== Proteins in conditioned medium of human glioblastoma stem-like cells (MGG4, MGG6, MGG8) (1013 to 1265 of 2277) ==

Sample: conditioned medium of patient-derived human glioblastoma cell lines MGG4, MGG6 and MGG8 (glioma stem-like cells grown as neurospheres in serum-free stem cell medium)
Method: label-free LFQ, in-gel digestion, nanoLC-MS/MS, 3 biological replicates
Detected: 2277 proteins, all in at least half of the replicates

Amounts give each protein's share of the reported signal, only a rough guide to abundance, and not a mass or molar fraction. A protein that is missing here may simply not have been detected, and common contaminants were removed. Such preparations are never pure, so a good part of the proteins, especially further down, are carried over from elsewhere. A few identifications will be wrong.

S100A13 (Protein S100-A13): 99 ppm, usual location: cytoplasm and secreted; LRRC59 (Leucine-rich repeat-containing protein 59): 98 ppm, usual location: microsome membrane and endoplasmic reticulum; K7X855: 98 ppm; COPS8 (COP9 signalosome complex subunit 8): 98 ppm, usual location: cytoplasm and nucleus; PCDHGC3 (Protocadherin gamma-C3): 98 ppm, usual location: cell membrane; VPS29 (Vacuolar protein sorting-associated protein 29): 97 ppm, usual location: cytoplasm and membrane; C11orf54 (Ester hydrolase C11orf54): 97 ppm, usual location: nucleus and cytoplasm; UPF1 (Regulator of nonsense transcripts 1): 97 ppm, usual location: cytoplasm and p-body; VTA1 (Vacuolar protein sorting-associated protein VTA1 homolog): 97 ppm, usual location: cytoplasm and endosome membrane; IPO11 (Importin-11): 96 ppm, usual location: cytoplasm and nucleus; PSME4 (Proteasome activator complex subunit 4): 96 ppm, usual location: cytoplasm and cytosol; CELSR2 (Cadherin EGF LAG seven-pass G-type receptor 2): 96 ppm, usual location: cell membrane; NAPA (Alpha-soluble NSF attachment protein): 95 ppm, usual location: cell membrane; USO1 (General vesicular transport factor p115): 95 ppm, usual location: cytoplasm and cytosol; EDF1 (Endothelial differentiation-related factor 1): 95 ppm, usual location: cytoplasm and nucleus; NCKAP1 (Nck-associated protein 1): 94 ppm, usual location: cell membrane and cell projection; BIN1 (Myc box-dependent-interacting protein 1): 94 ppm, usual location: nucleus and cytoplasm.
K7X8Q6: 94 ppm; GCN1 (Stalled ribosome sensor GCN1): 94 ppm, usual location: cytoplasm; RPS28 (Small ribosomal subunit protein eS28): 94 ppm, usual location: cytoplasm and cytosol; DDX6 (Probable ATP-dependent RNA helicase DDX6): 94 ppm, usual location: cytoplasm and p-body; LRPPRC (Leucine-rich PPR motif-containing protein, mitochondrial): 93 ppm, usual location: mitochondrion and nucleus; WDR5 (WD repeat-containing protein 5): 93 ppm, usual location: nucleus; JPT2 (Jupiter microtubule associated homolog 2): 93 ppm, usual location: cytoplasm and nucleus; DBN1 (Drebrin): 93 ppm, usual location: cytoplasm and cell projection; FAM50A (Protein FAM50A): 93 ppm, usual location: nucleus; CNTN1 (Contactin-1): 93 ppm, usual location: cell membrane; SRP14 (Signal recognition particle 14 kDa protein): 93 ppm, usual location: cytoplasm; BROX (BRO1 domain-containing protein BROX): 92 ppm, usual location: nucleus; SNRPD3 (Small nuclear ribonucleoprotein Sm D3): 92 ppm, found in 2 of 3, usual location: cytoplasm and cytosol; PUS7 (Pseudouridylate synthase 7 homolog): 92 ppm, usual location: nucleus; SGTA (Small glutamine-rich tetratricopeptide repeat-containing protein alpha): 92 ppm, usual location: cytoplasm and nucleus; SBDS (Ribosome maturation protein SBDS): 92 ppm, usual location: cytoplasm and nucleus; KDM1A (Lysine-specific histone demethylase 1A): 91 ppm, usual location: nucleus and chromosome.
HTRA1 (Serine protease HTRA1): 91 ppm, usual location: cell membrane and secreted; PTGR2 (Prostaglandin reductase 2): 91 ppm, usual location: cytoplasm; DENR (Density-regulated protein): 91 ppm; GFUS (GDP-L-fucose synthase): 91 ppm; GEMIN5 (Gem-associated protein 5): 90 ppm, usual location: nucleus and nucleoplasm; RSU1 (Ras suppressor protein 1): 90 ppm; UBLCP1 (Ubiquitin-like domain-containing CTD phosphatase 1): 90 ppm, usual location: nucleus; S100A1 (Protein S100-A1): 90 ppm, found in 2 of 3, usual location: cytoplasm and sarcoplasmic reticulum; F1MV90: 90 ppm, found in 2 of 3; CBFB (Core-binding factor subunit beta): 89 ppm, usual location: nucleus; ATP6V1B2 (V-type proton ATPase subunit B, brain isoform): 89 ppm, usual location: apical cell membrane and melanosome; RPS21 (Small ribosomal subunit protein eS21): 89 ppm, usual location: cytoplasm and cytosol; CPPED1 (Serine/threonine-protein phosphatase CPPED1): 89 ppm, usual location: cytoplasm; ACP5 (Tartrate-resistant acid phosphatase type 5): 89 ppm, found in 2 of 3, usual location: lysosome; DIS3 (Exosome complex exonuclease RRP44): 89 ppm, usual location: cytoplasm and nucleus; ESYT1 (Extended synaptotagmin-1): 88 ppm, usual location: endoplasmic reticulum and cell membrane; EIF3M (Eukaryotic translation initiation factor 3 subunit M): 88 ppm, usual location: cytoplasm.
CSTF3 (Cleavage stimulation factor subunit 3): 88 ppm, usual location: nucleus; FTO (Alpha-ketoglutarate-dependent dioxygenase FTO): 88 ppm, usual location: nucleus and cytoplasm; SORT1 (Sortilin): 87 ppm, usual location: Golgi and endosome membrane; BPHL (Serine hydrolase BPHL): 87 ppm, usual location: mitochondrion; MESD (LRP chaperone MESD): 87 ppm, usual location: endoplasmic reticulum; RPS25 (Small ribosomal subunit protein eS25): 87 ppm, usual location: cytoplasm; CNPY2 (Protein canopy homolog 2): 86 ppm, usual location: endoplasmic reticulum; RPS16 (Small ribosomal subunit protein uS9): 86 ppm, usual location: cytoplasm and nucleus; K7X9C4: 86 ppm; TKFC (Triokinase/FMN cyclase): 86 ppm; RENBP (N-acylglucosamine 2-epimerase): 86 ppm; TPP1 (Tripeptidyl-peptidase 1): 86 ppm, usual location: lysosome and melanosome; PURA (Transcriptional activator protein Pur-alpha): 86 ppm, found in 2 of 3, usual location: nucleus; ENAH (Protein enabled homolog): 86 ppm, usual location: cytoplasm and cytoskeleton; SNRPB/SNRPN (Small nuclear ribonucleoprotein-associated protein B'): 85 ppm, usual location: cytoplasm and cytosol; BCCIP (BRCA2 and CDKN1A-interacting protein): 85 ppm, usual location: nucleus and cytoplasm; K7XYH1: 85 ppm.
RBBP9 (Serine hydrolase RBBP9): 85 ppm; CSTF1 (Cleavage stimulation factor subunit 1): 85 ppm, usual location: nucleus; BUB3 (Mitotic checkpoint protein BUB3): 85 ppm, usual location: nucleus and chromosome; PDE6D (Retinal rod rhodopsin-sensitive cGMP 3',5'-cyclic phosphodiesterase subunit delta): 84 ppm, usual location: cytoplasm and cytosol; VAPB (Vesicle-associated membrane protein-associated protein B/C): 84 ppm, usual location: endoplasmic reticulum; VPS13C (Intermembrane lipid transfer protein VPS13C): 84 ppm, usual location: mitochondrion and lipid droplet; ACBD3 (Golgi resident protein GCP60): 84 ppm, usual location: Golgi and mitochondrion; DIABLO (Diablo IAP-binding mitochondrial protein): 84 ppm, usual location: mitochondrion and cytoplasm; K7XA76: 84 ppm; CUL2 (Cullin-2): 83 ppm, usual location: nucleus; MAPK12 (Mitogen-activated protein kinase 12): 83 ppm, usual location: cytoplasm and nucleus; TBCB (Tubulin-folding cofactor B): 83 ppm, usual location: cytoplasm and cytoskeleton; CHD4 (Chromodomain-helicase-DNA-binding protein 4): 83 ppm, usual location: nucleus and cytoplasm; PSMF1 (Proteasome inhibitor PI31 subunit): 83 ppm, usual location: cytoplasm and endoplasmic reticulum; SEC23B (Protein transport protein Sec23B): 82 ppm, usual location: cytoplasmic vesicle and copii-coated vesicle membrane; L3HYPDH (Trans-3-hydroxy-L-proline dehydratase): 82 ppm; PLXNB2 (Plexin-B2): 82 ppm, usual location: cell membrane.
RTN4 (Reticulon-4): 82 ppm, usual location: endoplasmic reticulum and cell membrane; RPS15A (Small ribosomal subunit protein uS8): 82 ppm, usual location: cytoplasm and nucleus; FBN2 (Fibrillin-2): 82 ppm, usual location: secreted and extracellular space; BAG6 (Large proline-rich protein BAG6): 82 ppm, usual location: cytoplasm and cytosol; BTF3 (Transcription factor BTF3): 81 ppm, usual location: cytoplasm and nucleus; K7X322: 81 ppm; PFKM (ATP-dependent 6-phosphofructokinase, muscle type): 81 ppm, usual location: cytoplasm; GFPT1 (Glutamine--fructose-6-phosphate aminotransferase [isomerizing] 1): 81 ppm; KHSRP (Far upstream element-binding protein 2): 81 ppm, found in 2 of 3, usual location: nucleus and cytoplasm; SARNP (SAP domain-containing ribonucleoprotein): 81 ppm, usual location: nucleus; COPS7B (COP9 signalosome complex subunit 7b): 81 ppm, usual location: cytoplasm and nucleus; PUDP (Pseudouridine-5'-phosphatase): 81 ppm; FKBP7 (Peptidyl-prolyl cis-trans isomerase FKBP7): 81 ppm, usual location: endoplasmic reticulum; ANKFY1 (Rabankyrin-5): 80 ppm, usual location: cytoplasm and endosome membrane; COL12A1 (Collagen alpha-1(XII) chain): 80 ppm, found in 2 of 3, usual location: secreted and extracellular space; NAGA (Alpha-N-acetylgalactosaminidase): 80 ppm, usual location: lysosome; PAK2 (Serine/threonine-protein kinase PAK 2): 80 ppm, usual location: cytoplasm and nucleus.
CUL3 (Cullin-3): 80 ppm, usual location: nucleus and Golgi; NMT1 (Glycylpeptide N-tetradecanoyltransferase 1): 79 ppm, usual location: cytoplasm and cytosol; K7X871: 79 ppm; DLG1 (Disks large homolog 1): 79 ppm, usual location: cell membrane and basolateral cell membrane; ACTR1B (Beta-centractin): 79 ppm, usual location: cytoplasm and cytoskeleton; PPIH (Peptidyl-prolyl cis-trans isomerase H): 79 ppm, usual location: nucleus and cytoplasm; TMOD3 (Tropomodulin-3): 79 ppm, usual location: cytoplasm and cytoskeleton; SPTBN2 (Spectrin beta chain, non-erythrocytic 2): 79 ppm, usual location: cytoplasm and cytoskeleton; TTN (Titin): 79 ppm, found in 2 of 3, usual location: cytoplasm and nucleus; NUDT16L1 (Tudor-interacting repair regulator protein): 78 ppm, found in 2 of 3, usual location: nucleus; GAS2 (Growth arrest-specific protein 2): 78 ppm, usual location: cytoplasm and cytoskeleton; MAN1B1 (Endoplasmic reticulum mannosyl-oligosaccharide 1,2-alpha-mannosidase): 78 ppm, usual location: endoplasmic reticulum; ITGB1 (Integrin beta-1): 78 ppm, usual location: cell membrane and cell projection; EIF4H (Eukaryotic translation initiation factor 4H): 78 ppm, usual location: cytoplasm and perinuclear region; RANBP3 (Ran-binding protein 3): 78 ppm, usual location: cytoplasm and nucleus; CFAP20 (Cilia- and flagella-associated protein 20): 77 ppm, usual location: nucleus and cytoplasm; RPS17 (Small ribosomal subunit protein eS17): 77 ppm, usual location: cytoplasm and nucleus.
GNPDA2 (Glucosamine-6-phosphate deaminase 2): 77 ppm, usual location: cytoplasm; GPS1 (COP9 signalosome complex subunit 1): 77 ppm, usual location: cytoplasm and nucleus; ASS1 (Argininosuccinate synthase): 76 ppm, found in 2 of 3, usual location: cytoplasm and cytosol; GRPEL1 (GrpE protein homolog 1, mitochondrial): 76 ppm, usual location: mitochondrion; IDH2 (Isocitrate dehydrogenase [NADP], mitochondrial): 76 ppm, usual location: mitochondrion; NIPSNAP3A (Protein NipSnap homolog 3A): 76 ppm, usual location: cytoplasm and cytosol; LACTB2 (Endoribonuclease LACTB2): 76 ppm, usual location: mitochondrion; K7XZ33: 76 ppm; PFKL (ATP-dependent 6-phosphofructokinase, liver type): 76 ppm, usual location: cytoplasm; CEP170 (Centrosomal protein of 170 kDa): 76 ppm, usual location: cytoplasm and cytoskeleton; EIF2B1 (Translation initiation factor eIF2B subunit alpha): 76 ppm, usual location: cytoplasm and cytosol; K7X2F7: 76 ppm; GSTM2 (Glutathione S-transferase Mu 2): 76 ppm, usual location: cytoplasm; NXN (Nucleoredoxin): 75 ppm, usual location: cytoplasm and cytosol; K7XLF5: 75 ppm; PSPC1 (Paraspeckle component 1): 75 ppm, usual location: nucleus and nucleolus; HLA-A (HLA class I histocompatibility antigen, A alpha chain): 75 ppm, usual location: cell membrane and endoplasmic reticulum.
OCRL (Inositol polyphosphate 5-phosphatase OCRL): 75 ppm, found in 2 of 3, usual location: cytoplasmic vesicle and phagosome membrane; MOV10 (Helicase MOV-10): 75 ppm, usual location: cytoplasm and p-body; C1S (Complement C1s subcomponent): 75 ppm, usual location: secreted and cell surface; RPS7 (Small ribosomal subunit protein eS7): 75 ppm, usual location: cytoplasm and cytoskeleton; SUGT1 (Protein SGT1 homolog): 75 ppm, usual location: cytoplasm and nucleus; CHL1 (Neural cell adhesion molecule L1-like protein): 75 ppm, found in 2 of 3, usual location: cell membrane and secreted; PPP2R5D (Serine/threonine-protein phosphatase 2A 56 kDa regulatory subunit delta isoform): 74 ppm, usual location: cytoplasm and nucleus; IMMT (MICOS complex subunit MIC60): 74 ppm, usual location: mitochondrion; SMOC1 (SPARC-related modular calcium-binding protein 1): 74 ppm, usual location: secreted and extracellular space; GSTM3 (Glutathione S-transferase Mu 3): 74 ppm, usual location: cytoplasm; YARS1 (Tyrosine--tRNA ligase, cytoplasmic): 74 ppm, usual location: cytoplasm and nucleus; CAPNS1 (Calpain small subunit 1): 74 ppm, usual location: cytoplasm and cell membrane; PSMD8 (26S proteasome non-ATPase regulatory subunit 8): 74 ppm; EIF3H (Eukaryotic translation initiation factor 3 subunit H): 74 ppm, usual location: cytoplasm; TUFM (Elongation factor Tu, mitochondrial): 74 ppm, usual location: mitochondrion; NDRG1 (Protein NDRG1): 74 ppm, usual location: cytoplasm and cytosol; COL18A1 (Collagen alpha-1(XVIII) chain): 73 ppm, usual location: secreted and extracellular space.
CLU (Clusterin): 73 ppm, usual location: secreted and cytoplasm; RPA2 (Replication protein A 32 kDa subunit): 73 ppm, usual location: nucleus and pml body; HDAC2 (Histone deacetylase 2): 73 ppm, found in 2 of 3, usual location: nucleus and cytoplasm; HMGN5 (High mobility group nucleosome-binding domain-containing protein 5): 73 ppm, usual location: nucleus; RPS4 (Small ribosomal subunit protein eS4): 73 ppm; FEN1 (Flap endonuclease 1): 73 ppm, usual location: nucleus and nucleolus; PLS1 (Plastin-1): 72 ppm, usual location: cytoplasm and cell projection; PRPSAP2 (Phosphoribosyl pyrophosphate synthase-associated protein 2): 72 ppm; FABP3 (Fatty acid-binding protein, heart): 72 ppm, usual location: cytoplasm; RANGAP1 (Ran GTPase-activating protein 1): 72 ppm, usual location: cytoplasm and nucleus; CBX5 (Chromobox protein homolog 5): 72 ppm, usual location: nucleus and chromosome; QKI (KH domain-containing RNA-binding protein QKI): 72 ppm, usual location: nucleus and cytoplasm; CTSA (Lysosomal protective protein): 71 ppm, usual location: lysosome; RPS20 (Small ribosomal subunit protein uS10): 71 ppm, usual location: cytoplasm; SUB1 (Activated RNA polymerase II transcriptional coactivator p15): 71 ppm, usual location: nucleus; SMU1 (WD40 repeat-containing protein SMU1): 71 ppm, usual location: cytoplasm and nucleus; PMP2 (Myelin P2 protein): 71 ppm, usual location: cytoplasm.
UBE3A (Ubiquitin-protein ligase E3A): 71 ppm, usual location: cytoplasm and nucleus; ACOT1 (Acyl-coenzyme A thioesterase 1): 71 ppm, usual location: cytoplasm and cytosol; PPP1R14B (Protein phosphatase 1 regulatory subunit 14B): 70 ppm, usual location: cytoplasm; LYPLA1 (Acyl-protein thioesterase 1): 70 ppm, usual location: cytoplasm and cell membrane; BCAT2 (Branched-chain-amino-acid aminotransferase, mitochondrial): 70 ppm, usual location: mitochondrion; CBX1 (Chromobox protein homolog 1): 69 ppm, usual location: nucleus; QSOX2 (Sulfhydryl oxidase 2): 69 ppm, usual location: membrane and secreted; OSBP (Oxysterol-binding protein 1): 69 ppm, usual location: cytoplasm and cytosol; PPIL4 (Peptidyl-prolyl cis-trans isomerase-like 4): 68 ppm, usual location: nucleus; PCBP2 (Poly(rC)-binding protein 2): 68 ppm, usual location: nucleus and cytoplasm; PBDC1 (Protein PBDC1): 68 ppm; VAT1 (Synaptic vesicle membrane protein VAT-1 homolog): 68 ppm, usual location: cytoplasm and mitochondrion; MSH2 (DNA mismatch repair protein Msh2): 68 ppm, usual location: nucleus and chromosome; SCG3 (Secretogranin-3): 68 ppm, found in 2 of 3, usual location: cytoplasmic vesicle and secretory vesicle; H6PD (GDH/6PGL endoplasmic bifunctional protein): 68 ppm, usual location: endoplasmic reticulum; SEC22B (Vesicle-trafficking protein SEC22b): 67 ppm, usual location: endoplasmic reticulum and Golgi; SRSF1 (Serine/arginine-rich splicing factor 1): 67 ppm, usual location: cytoplasm and nucleus.
BCAM (Basal cell adhesion molecule): 67 ppm, usual location: cell membrane; CHST11 (Carbohydrate sulfotransferase 11): 67 ppm, found in 2 of 3, usual location: Golgi; DERA (Deoxyribose-phosphate aldolase): 67 ppm, usual location: cytoplasm and cytoplasmic granule; RPS13 (Small ribosomal subunit protein uS15): 67 ppm, usual location: cytoplasm and nucleus; NAP1L4 (Nucleosome assembly protein 1-like 4): 67 ppm, usual location: nucleus and cytoplasm; PPP4C (Serine/threonine-protein phosphatase 4 catalytic subunit): 67 ppm, usual location: cytoplasm and nucleus; KPNA4 (Importin subunit alpha-3): 67 ppm, usual location: cytoplasm and nucleus; MEMO1 (Protein MEMO1): 67 ppm; K7XKN4: 67 ppm; TNFAIP6 (Tumor necrosis factor-inducible gene 6 protein): 67 ppm, found in 2 of 3, usual location: secreted; SNRPE (Small nuclear ribonucleoprotein E): 67 ppm, usual location: cytoplasm and cytosol; ICAM1 (Intercellular adhesion molecule 1): 67 ppm, found in 2 of 3, usual location: membrane; SERPINE1 (Plasminogen activator inhibitor 1): 67 ppm, usual location: secreted; SHPK (Sedoheptulokinase): 66 ppm, usual location: cytoplasm; PURB (Transcriptional regulator protein Pur-beta): 66 ppm, usual location: nucleus; FARSB (Phenylalanine--tRNA ligase beta subunit): 66 ppm, usual location: cytoplasm; HDDC2 (5'-deoxynucleotidase HDDC2): 66 ppm.
UBA3 (NEDD8-activating enzyme E1 catalytic subunit): 65 ppm; UBFD1 (Ubiquitin domain-containing protein UBFD1): 65 ppm; K7X2K6: 65 ppm; SKIC8 (Superkiller complex protein 8): 65 ppm, usual location: nucleus and cytoplasm; P3H1 (Prolyl 3-hydroxylase 1): 65 ppm, usual location: endoplasmic reticulum and secreted; LAMP2 (Lysosome-associated membrane glycoprotein 2): 65 ppm, usual location: lysosome and endosome membrane; PITRM1 (Presequence protease, mitochondrial): 64 ppm, found in 2 of 3, usual location: mitochondrion; PSIP1 (PC4 and SFRS1-interacting protein): 64 ppm, usual location: nucleus; GUK1 (Guanylate kinase): 64 ppm, usual location: photoreceptor inner segment and cytoplasm; EIF4E (Eukaryotic translation initiation factor 4E): 64 ppm, usual location: cytoplasm and p-body; PREPL (Prolyl endopeptidase-like): 64 ppm, usual location: cytoplasm and cytosol; NQO2 (Ribosyldihydronicotinamide dehydrogenase [quinone]): 64 ppm, usual location: cytoplasm; UCHL5 (Ubiquitin carboxyl-terminal hydrolase isozyme L5): 63 ppm, usual location: cytoplasm and nucleus; LTBP1 (Latent-transforming growth factor beta-binding protein 1): 63 ppm, found in 2 of 3, usual location: secreted and extracellular space; HNRNPM (Heterogeneous nuclear ribonucleoprotein M): 63 ppm, usual location: nucleus and nucleolus; HPF1 (Histone PARylation factor 1): 63 ppm, usual location: chromosome and nucleus; COPG2 (Coatomer subunit gamma-2): 63 ppm, found in 2 of 3, usual location: cytoplasm and cytosol.
FHL1 (Four and a half LIM domains protein 1): 62 ppm, found in 2 of 3, usual location: cytoplasm and nucleus; CARHSP1 (Calcium-regulated heat-stable protein 1): 62 ppm, usual location: cytoplasm and p-body; ME2 (NAD-dependent malic enzyme, mitochondrial): 62 ppm, found in 2 of 3, usual location: mitochondrion; PRELP (Prolargin): 62 ppm, usual location: secreted and extracellular space; CLTA (Clathrin light chain A): 62 ppm, found in 2 of 3, usual location: cytoplasmic vesicle membrane and membrane; PTPRJ (Receptor-type tyrosine-protein phosphatase eta): 61 ppm, found in 2 of 3, usual location: cell membrane and cell projection; MINPP1 (Multiple inositol polyphosphate phosphatase 1): 61 ppm, usual location: endoplasmic reticulum and secreted; NUDCD3 (NudC domain-containing protein 3): 61 ppm; THUMPD1 (THUMP domain-containing protein 1): 61 ppm; CLINT1 (Clathrin interactor 1): 61 ppm, usual location: cytoplasm and perinuclear region; PDLIM1 (PDZ and LIM domain protein 1): 61 ppm, usual location: cytoplasm and cytoskeleton; NPC2 (NPC intracellular cholesterol transporter 2): 61 ppm, usual location: secreted and endoplasmic reticulum; DYNC1I2 (Cytoplasmic dynein 1 intermediate chain 2): 61 ppm, usual location: cytoplasm and cytoskeleton; TCEA1 (Transcription elongation factor A protein 1): 61 ppm, usual location: nucleus; LIN7C (Protein lin-7 homolog C): 61 ppm, usual location: cell membrane and basolateral cell membrane; PABPN1 (Polyadenylate-binding protein 2): 60 ppm, usual location: nucleus and cytoplasm; USP39 (Ubiquitin carboxyl-terminal hydrolase 39): 60 ppm, found in 2 of 3, usual location: nucleus.
PCID2 (PCI domain-containing protein 2): 60 ppm, found in 2 of 3, usual location: cytoplasm and nucleus; MVD (Diphosphomevalonate decarboxylase): 60 ppm, usual location: cytoplasm; K7X1X9: 60 ppm; GABARAPL2 (Gamma-aminobutyric acid receptor-associated protein-like 2): 60 ppm, usual location: cytoplasmic vesicle and autophagosome; API5 (Apoptosis inhibitor 5): 59 ppm, found in 2 of 3, usual location: nucleus and cytoplasm; K7XKN1: 59 ppm; OGFOD1 (Prolyl 3-hydroxylase OGFOD1): 59 ppm, usual location: cytoplasm and nucleus; PTPN11 (Tyrosine-protein phosphatase non-receptor type 11): 59 ppm, usual location: cytoplasm and nucleus; RPS19 (Small ribosomal subunit protein eS19): 59 ppm, usual location: cytoplasm and nucleus; KIT (Mast/stem cell growth factor receptor Kit): 59 ppm, found in 2 of 3, usual location: cell membrane and cytoplasm; PTPRG (Receptor-type tyrosine-protein phosphatase gamma): 58 ppm, usual location: membrane; LZIC (Protein LZIC): 58 ppm; ARHGDIB (Rho GDP-dissociation inhibitor 2): 58 ppm, found in 2 of 3, usual location: cytoplasm and cytosol; FARSA (Phenylalanine--tRNA ligase alpha subunit): 58 ppm, usual location: cytoplasm; RPL11 (Large ribosomal subunit protein uL5): 58 ppm, usual location: nucleus and nucleolus.